Title: hsdR_2 (Type I restriction enzyme endonuclease subunit) in Helicobacter pylori

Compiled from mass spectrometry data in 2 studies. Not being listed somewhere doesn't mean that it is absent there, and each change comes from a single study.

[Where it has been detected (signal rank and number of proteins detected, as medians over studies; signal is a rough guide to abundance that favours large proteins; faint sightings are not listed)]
• cultured cells [#1500 of 2800 (1 study)]

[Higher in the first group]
• shaving supernatant of live Helicobacter pylori strain J99 cells | trypsin shaving vs no trypsin, 10 min, unfixed cells | 3.2-fold (n=4)
• shaving supernatant of live Helicobacter pylori strain J99 cells | trypsin shaving vs no trypsin, 20 min, unfixed cells | 3.9-fold (n=4)
• shaving supernatant of live Helicobacter pylori strain J99 cells | trypsin shaving vs no trypsin, 30 min, unfixed cells | 5.7-fold (n=4)
• shaving supernatant of live Helicobacter pylori strain J99 cells | trypsin shaving vs no trypsin, 30 min, PFA-fixed cells | 1.7-fold (n=4)